sda (AT30002p), Drosophila melanogaster [Q9VBA3]

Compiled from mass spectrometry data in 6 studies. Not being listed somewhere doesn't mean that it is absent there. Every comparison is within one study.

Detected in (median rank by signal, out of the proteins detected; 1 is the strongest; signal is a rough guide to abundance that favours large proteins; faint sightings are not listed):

* male accessory gland: #1000 of 1600 (1 study)
* head: #2100 of 4600 (2 studies, 1300 to 2900)
* testis: #3600 of 5700 (1 study)

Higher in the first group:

* indirect flight muscles of adult Drosophila melanogaster; salm knockdown vs wild type: 2.7x (n=2)

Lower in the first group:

* Drosophila S2R+ cells; Fl(2)d knockdown vs lacZ control knockdown: 1.7x (n=4)